## Superkiller complex protein 8 (SKIC8), Bos taurus

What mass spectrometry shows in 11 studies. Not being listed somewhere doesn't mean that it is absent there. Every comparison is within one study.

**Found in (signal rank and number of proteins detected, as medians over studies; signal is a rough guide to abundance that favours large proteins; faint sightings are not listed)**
• rumen wall | no. 390 of 560 (1 study)
• liver | no. 470 of 720 (1 study)
• testis | no. 1200 of 4400 (1 study)
• submandibular gland | no. 1000 of 3100 (1 study)
• anterior pituitary | no. 1100 of 3800 (1 study)
• arcuate nucleus | no. 1200 of 4300 (1 study)
• 4-6 cell embryo | no. 970 of 1600 (1 study)
• blastocyst | no. 1200 of 2200 (2 studies, 1200 to 1300)
• rumen epithelium | no. 1500 of 3000 (1 study)
• granulosa cells | no. 1900 of 4100 (1 study)
• kidney | no. 2200 of 5200 (1 study)
• myoblasts | no. 2500 of 4800 (1 study)